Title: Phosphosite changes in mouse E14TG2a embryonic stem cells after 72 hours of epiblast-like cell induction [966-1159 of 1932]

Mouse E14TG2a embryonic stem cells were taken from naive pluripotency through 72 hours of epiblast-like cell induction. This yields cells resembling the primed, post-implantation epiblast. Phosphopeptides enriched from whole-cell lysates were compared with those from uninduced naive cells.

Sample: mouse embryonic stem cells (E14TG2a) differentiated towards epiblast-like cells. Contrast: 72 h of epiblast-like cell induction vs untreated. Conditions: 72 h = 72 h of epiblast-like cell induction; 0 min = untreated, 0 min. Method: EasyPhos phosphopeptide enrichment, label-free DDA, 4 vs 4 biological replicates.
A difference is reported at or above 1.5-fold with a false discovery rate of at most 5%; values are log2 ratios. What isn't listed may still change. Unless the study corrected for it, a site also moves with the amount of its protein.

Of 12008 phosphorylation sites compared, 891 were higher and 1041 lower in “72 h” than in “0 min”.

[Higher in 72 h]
Tjp2 S111 [Q9Z0U1]: +2.0, 4/4 agree, q=0.01; Ptpn14 S578 [Q62130]: +2.0, 4/4 agree, q=0.003; Lsm11 S21 [Q8BUV6]: +2.0, 4/4 agree, q=0.03; Lsm11 S15 [Q8BUV6]: +2.0, 4/4 agree, q=0.03; Optn S297 and/or S300 [Q8K3K8]: +2.0, 2/2 agree, q=0.03; Pnn S450 [O35691]: +1.9, 4/4 agree, q=0.007; Phldb1 S553 [Q6PDH0]: +1.9, 4/4 agree, q=0.03; Phldb1 S541 [Q6PDH0]: +1.9, 4/4 agree, q=0.03; E2f8 S412 [Q58FA4]: +1.9, 4/4 agree, q=0.04; Bcl7c S126 [O08664]: +1.9, 4/4 agree, q=0.004; Foxk2 S360 [Q3UCQ1]: +1.9, 4/4 agree, q=0.04; Gli3 S664 [Q61602]: +1.9, 4/4 agree, q=0.01; Srgap2 S994 [Q91Z67]: +1.9, 2/2 agree, q=0.03; Atxn2l T635 [Q7TQH0]: +1.9, 3/3 agree, q=0.01; Psmd1 T311 [Q3TXS7]: +1.9, 4/4 agree, q=0.02; Sik3 S592 [Q6P4S6]: +1.9, 4/4 agree, q=0.02; Zmynd8 S436 [A2A484]: +1.9, 4/4 agree, q=0.01; Srrm2 S1066 [Q8BTI8]: +1.9, 4/4 agree, q=0.04; Rims3 S297 [Q80U57]: +1.9, 4/4 agree, q=0.01; Ube4b S84 [Q9ES00]: +1.9, 4/4 agree, q=0.02; Cgnl1 S601 [Q6AW69]: +1.9, 4/4 agree, q=0.002; Acaca S29 [Q5SWU9]: +1.9, 4/4 agree, q=0.005; Afdn S1211 [Q9QZQ1]: +1.9, 4/4 agree, q=0.05; Hirip3 S208 [Q8BLH7]: +1.9, 4/4 agree, q=0.04; Trim28 S824 [Q62318]: +1.9, 4/4 agree, q=0.01.
Zc3hc1 S24 [Q80YV2]: +1.9, 4/4 agree, q=0.03; Lsr S473 [Q99KG5]: +1.9, 4/4 agree, q=0.02; Arhgdia S34 [Q99PT1]: +1.9, 4/4 agree, q=0.007; Map7d1 S118 [A2AJI0]: +1.9, 4/4 agree, q=0.04; Ahdc1 S1317 [Q6PAL7]: +1.9, 3/3 agree, q=0.04; Gli3 S445 [Q61602]: +1.9, 4/4 agree, q=0.01; Gapvd1 S742 [Q6PAR5]: +1.9, 4/4 agree, q=0.04; Ssbp3 S347 [Q9D032]: +1.9, 4/4 agree, q=0.005; Srrm2 S969 [Q8BTI8]: +1.9, 4/4 agree, q=0.04; Pard3 S221 [Q99NH2]: +1.9, 4/4 agree, q=0.01; Mapk4 S408 and/or S411 [Q6P5G0]: +1.9, 3/3 agree, q=0.04; Map1b S1778 [P14873]: +1.9, 4/4 agree, q=0.01; Ahdc1 S1498 [Q6PAL7]: +1.9, 4/4 agree, q=0.02; Chd8 T1995 [Q09XV5]: +1.9, 4/4 agree, q=0.01; Srpk2 S477 [O54781]: +1.9, 4/4 agree, q=0.02; Tbc1d17 S608 [Q8BYH7]: +1.9, 4/4 agree, q=0.04; Mark3 S391 [Q03141]: +1.9, 3/3 agree, q=0.04; Prp4k S180 [Q61136]: +1.9, 3/3 agree, q=0.03; Lin28a S3 [Q8K3Y3]: +1.9, 4/4 agree, q=0.01; Cobll1 S551 [Q3UMF0]: +1.9, 4/4 agree, q=0.02; Nolc1 S312 [E9Q5C9]: +1.9, 4/4 agree, q=0.04; Pxn S126 [Q8VI36]: +1.8, 4/4 agree, q=0.01; Pnisr S313 [A2AJT4]: +1.8, 4/4 agree, q=0.02; Mki67 S1836 [E9PVX6]: +1.8, 4/4 agree, q=0.02; Psmd4 T250 [O35226]: +1.8, 4/4 agree, q=0.009.
Pxn S130 [Q8VI36]: +1.8, 3/3 agree, q=0.03; Isyna1 S524 [Q9JHU9]: +1.8, 4/4 agree, q=0.008; Zmynd8 T438 [A2A484]: +1.8, 3/3 agree, q=0.04; Ndel1 S194 and/or S198 [Q9ERR1]: +1.8, 4/4 agree, q=0.01; Dync1li1 T513 [Q8R1Q8]: +1.8, 4/4 agree, q=0.02; Srrm2 S1576 [Q8BTI8]: +1.8, 4/4 agree, q=0.04; Shroom3 T243 [Q9QXN0]: +1.8, 4/4 agree, q=0.04; Mcm6 S762 [P97311]: +1.8, 4/4 agree, q=0.005; Rarg S451 [P18911]: +1.8, 4/4 agree, q=0.01; Nup98 S682 [Q6PFD9]: +1.8, 4/4 agree, q=0.03; Ccdc86 S225 [Q9JJ89]: +1.8, 4/4 agree, q=0.006; Akap12 S1292 [Q9WTQ5]: +1.8, 3/3 agree, q=0.04; Osbpl8 S328 [B9EJ86]: +1.8, 4/4 agree, q=0.02; Cetn2 S20 [Q9R1K9]: +1.8, 4/4 agree, q=0.02; Ttyh3 S522 [Q6P5F7]: +1.8, 4/4 agree, q=0.01; Kif23 S936 [E9Q5G3]: +1.8, 4/4 agree, q=0.03; Map1a S2209 [Q9QYR6]: +1.8, 4/4 agree, q=0.008; Msh6 S285 [P54276]: +1.8, 4/4 agree, q=0.01; Chd6 S2662 [A3KFM7]: +1.8, 4/4 agree, q=0.01; Cdc23 S578 [Q8BGZ4]: +1.8, 4/4 agree, q=0.04; Sipa1l1 S1387 [Q8C0T5]: +1.8, 3/3 agree, q=0.02; Tcf12 S386 [Q61286]: +1.8, 4/4 agree, q=0.02; Phf10 S55 [Q9D8M7]: +1.8, 4/4 agree, q=0.04; Dvl2 S616 [Q60838]: +1.8, 3/3 agree, q=0.05; Osbpl8 S331 [B9EJ86]: +1.8, 4/4 agree, q=0.02.
Bin1 S296 [O08539]: +1.8, 4/4 agree, q=0.01; Tp53bp1 S1359 [P70399]: +1.8, 4/4 agree, q=0.02; Mki67 T1416 [E9PVX6]: +1.8, 4/4 agree, q=0.04; Ptprk S868 [P35822]: +1.8, 4/4 agree, q=0.02; Slc39a10 S593 [Q6P5F6]: +1.8, 4/4 agree, q=0.008; Psma1 S247 [Q9R1P4]: +1.7, 4/4 agree, q=0.02; Mcm3 S732 [P25206]: +1.7, 4/4 agree, q=0.01; Ahdc1 T1502 [Q6PAL7]: +1.7, 4/4 agree, q=0.03; Anapc1 S686 [P53995]: +1.7, 4/4 agree, q=0.03; Hspa4 S548 [Q61316]: +1.7, 4/4 agree, q=0.05; Numa1 S1835 [E9Q7G0]: +1.7, 4/4 agree, q=0.02; Mki67 S373 [E9PVX6]: +1.7, 4/4 agree, q=0.004; Mki67 S1366 [E9PVX6]: +1.7, 4/4 agree, q=0.02; Jmjd1c T324 [Q69ZK6]: +1.7, 4/4 agree, q=0.04; Smarcc1 S572 [P97496]: +1.7, 4/4 agree, q=0.005; Gtf2f1 S385 [Q3THK3]: +1.7, 4/4 agree, q=0.02; Rad18 S99 and/or S103 [Q9QXK2]: +1.7, 3/3 agree, q=0.03; Cobll1 S546 [Q3UMF0]: +1.7, 4/4 agree, q=0.02; Mki67 S1825 [E9PVX6]: +1.7, 4/4 agree, q=0.03; Shroom2 S1153 and/or T1154 [A2ALU4]: +1.7, 4/4 agree, q=0.05; Foxk1 S402 [P42128]: +1.7, 4/4 agree, q=0.04.

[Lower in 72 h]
Apc S2473 [Q61315]: -2.0, 3/3 agree, q=0.007; Ttc7b S677 [E9Q6P5]: -2.0, 4/4 agree, q=0.005; Dot1l S784 [Q6XZL8]: -1.9, 4/4 agree, q=0.01; Baz2a S1734 [Q91YE5]: -1.9, 2/2 agree, q=0.04; Akap12 S498 [Q9WTQ5]: -1.9, 4/4 agree, q=0.01; Atxn2l S562 [Q7TQH0]: -1.9, 4/4 agree, q=0.007; Setd1a S1255 [E9PYH6]: -1.9, 3/3 agree, q=0.04; Axin2 S70 [O88566]: -1.9, 3/3 agree, q=0.01; Asap1 S858 [Q9QWY8]: -1.9, 4/4 agree, q=0.01; Als2 S477 [Q920R0]: -1.9, 4/4 agree, q=0.009; Bag3 S382 [Q9JLV1]: -1.9, 4/4 agree, q=0.008; Fam193a S1437 [M0QWZ1]: -1.9, 3/3 agree, q=0.02; Enah S740 [Q03173]: -1.9, 4/4 agree, q=0.01.
Fmn2 S493 [Q9JL04]: -1.9, 3/3 agree, q=0.005; Bag3 S297 [Q9JLV1]: -1.9, 4/4 agree, q=0.006; Klf13 S288 [Q9JJZ6]: -1.9, 3/3 agree, q=0.04; Ncor1 S2198 [Q60974]: -1.9, 4/4 agree, q=0.01; Kif13b S1794 and/or S1795 [E9Q4K7]: -1.9, 4/4 agree, q=0.02; Ptdss2 S16 [Q9Z1X2]: -1.9, 4/4 agree, q=0.005; Tex14 S1449 [Q7M6U3]: -1.9, 4/4 agree, q=0.005; Mov10 S970 [P23249]: -1.9, 4/4 agree, q=0.003; Tnik S649 and/or S651 [P83510]: -1.9, 2/2 agree, q=0.03; Smg9 S4 [Q9DB90]: -1.9, 4/4 agree, q=0.01; Gas2l1 S297 [Q8JZP9]: -1.9, 2/2 agree, q=0.05; Cry1 S588 [P97784]: -1.9, 3/3 agree, q=0.03; Llgl1 S989 [Q80Y17]: -1.9, 4/4 agree, q=0.01.
Eps15l1 S241 [Q60902]: -1.9, 3/3 agree, q=0.008; Pxn S244 [Q8VI36]: -1.9, 2/2 agree, q=0.03; Cdc6 S72 [O89033]: -1.9, 4/4 agree, q=0.009; Lima1 S59 [Q9ERG0]: -1.9, 2/2 agree, q=0.04; Helb T992 [Q6NVF4]: -1.9, 3/3 agree, q=0.05; Camsap3 S368 [Q80VC9]: -1.9, 4/4 agree, q=0.01; Cast S303 [P51125]: -1.9, 3/3 agree, q=0.01; Rnf213 S278 [E9Q555]: -1.9, 3/3 agree, q=0.05; Atxn3 S273 [Q9CVD2]: -1.9, 3/3 agree, q=0.04; Kat7 S160 [Q5SVQ0]: -1.9, 3/3 agree, q=0.03; Tanc1 S310 [Q0VGY8]: -1.9, 4/4 agree, q=0.02; Itprid2 S738 [Q922B9]: -1.9, 4/4 agree, q=0.03; Inpp5d S972 [Q9ES52]: -1.9, 4/4 agree, q=0.004.
Tbc1d13 S184 [Q8R3D1]: -1.9, 4/4 agree, q=0.03; Dlg5 S295 [E9Q9R9]: -1.9, 4/4 agree, q=0.02; Klf3 S249 [Q60980]: -1.9, 4/4 agree, q=0.01; Akap1 S103 [O08715]: -1.9, 4/4 agree, q=0.008; Dcp1a S372 [Q91YD3]: -1.8, 4/4 agree, q=0.01; Aff1 S382 [O88573]: -1.8, 4/4 agree, q=0.008; Asap1 S854 [Q9QWY8]: -1.8, 4/4 agree, q=0.008; Gigyf2 S30 [Q6Y7W8]: -1.8, 4/4 agree, q=0.03; Bcl2l14 S44 [Q9CPT0]: -1.8, 4/4 agree, q=0.005; Ripk2 S364 [P58801]: -1.8, 3/3 agree, q=0.02; Lpin1 S328 [Q91ZP3]: -1.8, 4/4 agree, q=0.02; Bag3 S179 [Q9JLV1]: -1.8, 4/4 agree, q=0.006; Atp2a2 S663 [O55143]: -1.8, 4/4 agree, q=0.003.
Mast4 S2329 and/or S2331 [Q811L6]: -1.8, 2/2 agree, q=0.02; Dck S74 [P43346]: -1.8, 4/4 agree, q=0.03; Igf2bp2 S162 [Q5SF07]: -1.8, 4/4 agree, q=0.03; Aff1 S183 [O88573]: -1.8, 4/4 agree, q=0.05; Slc12a7 S33 [Q9WVL3]: -1.8, 3/3 agree, q=0.05; Slc9a1 S793 [Q61165]: -1.8, 2/2 agree, q=0.02; Fancm S1722 [Q8BGE5]: -1.8, 3/3 agree, q=0.02; Rrm2 S20 [P11157]: -1.8, 4/4 agree, q=0.03; Rtn4 S748 [Q99P72]: -1.8, 4/4 agree, q=0.04; Ptdss2 S12 [Q9Z1X2]: -1.8, 2/2 agree, q=0.02; Nfkb1 S452 [P25799]: -1.8, 2/2 agree, q=0.01; Thumpd2 S172 [Q9CZB3]: -1.8, 4/4 agree, q=0.003; Prrc2b S621 [Q7TPM1]: -1.8, 4/4 agree, q=0.005.
Tbc1d10b S22 [Q8BHL3]: -1.8, 4/4 agree, q=0.04; Rprd1a S156 [Q8VDS4]: -1.8, 3/3 agree, q=0.05; Ttc7b S678 [E9Q6P5]: -1.8, 4/4 agree, q=0.006; Ckap2 T561 [Q3V1H1]: -1.8, 3/3 agree, q=0.04; Nav1 S145 [Q8CH77]: -1.8, 4/4 agree, q=0.02; Kdm3b T1271 [Q6ZPY7]: -1.8, 2/2 agree, q=0.02; Bag3 S201 [Q9JLV1]: -1.8, 4/4 agree, q=0.004; Fam193b S764 [Q3U2K0]: -1.8, 4/4 agree, q=0.01; Rfx7 S1125 [F8VPJ6]: -1.8, 4/4 agree, q=0.01; Ulk1 S521 [O70405]: -1.8, 4/4 agree, q=0.005; Arhgef18 S961 [Q6P9R4]: -1.8, 4/4 agree, q=0.007; Fam117a S318 [Q7TNF9]: -1.8, 3/3 agree, q=0.01; Nhsl3 S909 [A2A7S8]: -1.8, 4/4 agree, q=0.004.
Pum1 S710 [Q80U78]: -1.8, 4/4 agree, q=0.03; Zfhx2 S1118 [Q2MHN3]: -1.8, 4/4 agree, q=0.01; Arhgef26 S390 [D3YYY8]: -1.8, 3/3 agree, q=0.01; Cdc6 S75 [O89033]: -1.8, 4/4 agree, q=0.01; Arid3a S102 [Q62431]: -1.7, 4/4 agree, q=0.008; Suz12 S543 [Q80U70]: -1.7, 4/4 agree, q=0.01; Znf592 S39 [Q8BHZ4]: -1.7, 4/4 agree, q=0.04; Fam117a S213 [Q7TNF9]: -1.7, 4/4 agree, q=0.02; Cwc15 S24 and/or S27 and/or Y30 [Q9JHS9]: -1.7, 4/4 agree, q=0.02; Dmtn S289 [Q9WV69]: -1.7, 3/3 agree, q=0.008; Kmt2d S1815 [Q6PDK2]: -1.7, 4/4 agree, q=0.004; Cep170 S355 and/or S358 [Q6A065]: -1.7, 4/4 agree, q=0.03; Bag3 S270 and/or S274 [Q9JLV1]: -1.7, 4/4 agree, q=0.005.
Map4 S785 [P27546]: -1.7, 4/4 agree, q=0.002; Bcl7b S122 [Q921K9]: -1.7, 4/4 agree, q=0.04; Cald1 S248 [Q8VCQ8]: -1.7, 3/3 agree, q=0.01; Polr2a S1857 [P08775]: -1.7, 4/4 agree, q=0.007; Yipf6 S24 and/or S27 [Q8BR70]: -1.7, 4/4 agree, q=0.009; Osbpl10 S32 [S4R1M9]: -1.7, 3/3 agree, q=0.009; Ybx1 S2 and/or S3 [P62960]: -1.7, 4/4 agree, q=0.02.